== Proteins photo-crosslinked by a 17-HDHA-based probe in primary human M2 macrophages, with versus without UV irradiation ==

17-Hydroxydocosahexaenoic acid (17-HDHA) is an oxidized metabolite of the omega-3 fatty acid DHA with anti-inflammatory activity. Macrophages differentiated with M-CSF from blood monocytes of a healthy donor were given a 17-HDHA analogue (10 µM) carrying a light-activated diazirine and an alkyne handle, then UV-irradiated to crosslink the probe to nearby proteins or left unirradiated. Probe-bound proteins were clicked to biotin, pulled down on streptavidin beads and identified by label-free mass spectrometry, so proteins enriched by UV are candidate probe interactors rather than a measure of total cellular protein.

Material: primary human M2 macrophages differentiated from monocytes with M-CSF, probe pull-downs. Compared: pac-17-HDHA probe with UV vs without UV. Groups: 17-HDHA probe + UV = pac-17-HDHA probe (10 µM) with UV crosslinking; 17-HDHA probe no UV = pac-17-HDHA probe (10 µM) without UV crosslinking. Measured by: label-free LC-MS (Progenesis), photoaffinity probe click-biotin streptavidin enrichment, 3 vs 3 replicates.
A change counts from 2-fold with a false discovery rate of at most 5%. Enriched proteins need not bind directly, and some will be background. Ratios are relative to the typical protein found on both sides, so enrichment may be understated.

Of 169 proteins tested, 25 were enriched.

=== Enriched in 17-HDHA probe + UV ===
gene,name,fold
DHRS4/DHRS4L1/DHRS4L2,Dehydrogenase/reductase SDR family member 4,48-fold
HSD3B7,3 beta-hydroxysteroid dehydrogenase type 7,38-fold
VDAC1,Non-selective voltage-gated ion channel VDAC1,33-fold
ECH1,"Delta(3,5)-Delta(2,4)-dienoyl-CoA isomerase, mitochondrial",14-fold
ERAP1,Endoplasmic reticulum aminopeptidase 1,13-fold
PTGR1,Prostaglandin reductase 1,8.1-fold
APOL2,Apolipoprotein L2,7.7-fold
CERS2,Ceramide synthase 2,6.3-fold
SCP2,Sterol carrier protein 2,5.7-fold
DECR1,"2,4-dienoyl-CoA reductase [(3E)-enoyl-CoA-producing], mitochondrial",5.7-fold
PLIN3,Perilipin-3,4.8-fold
PLIN2,Perilipin-2,4.7-fold
FABP5,Fatty acid-binding protein 5,4.3-fold
AGPS,"Alkyldihydroxyacetonephosphate synthase, peroxisomal",4.3-fold
SRPRB,Signal recognition particle receptor subunit beta,3.8-fold
DHRS1,Dehydrogenase/reductase SDR family member 1,3.8-fold
TMEM33,Transmembrane protein 33,3.7-fold
HM13,Signal peptide peptidase,2.9-fold
SNX5,Sorting nexin-5,2.9-fold
IFI30,Gamma-interferon-inducible lysosomal thiol reductase,2.9-fold
TMT1A,Thiol S-methyltransferase TMT1A,2.7-fold
CAT,Catalase,2.4-fold
SCAMP2,Secretory carrier-associated membrane protein 2,2.2-fold
IDH1,Isocitrate dehydrogenase [NADP] cytoplasmic,2.1-fold
BCAP31,B-cell receptor-associated protein 31,2-fold

Many of the UV-enriched proteins handle lipids: fatty-acid-binding protein 5, sterol carrier protein 2, the lipid-droplet coat proteins perilipin-2 and -3, ceramide synthase 2, and the mitochondrial enzymes ECH1 and DECR1 that process the double bonds of polyunsaturated fatty acids. Prostaglandin reductase 1 (PTGR1), which the study went on to show reduces the 17-HDHA metabolite 17-oxo-DHA, is among them. UV dependence shows that a protein was crosslinked, not that it is specific to 17-HDHA, and many of these proteins are also captured by a matching probe built on unmodified DHA. The three replicates per condition are cells from a single donor, so they do not capture variation between individuals.